## Arhgap4 – Rho GTPase activating protein 4 in Rattus norvegicus

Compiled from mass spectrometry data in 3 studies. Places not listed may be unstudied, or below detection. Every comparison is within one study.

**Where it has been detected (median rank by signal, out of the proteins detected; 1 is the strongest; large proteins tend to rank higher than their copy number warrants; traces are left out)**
thymus; rank 1900 of 3800 (1 study)
NR8383 cells; rank 2700 of 6000 (1 study)

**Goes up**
NHE6 knockout vs wild type, in hippocampus of young (1.5-month-old) male rats: 1.7× (n=7)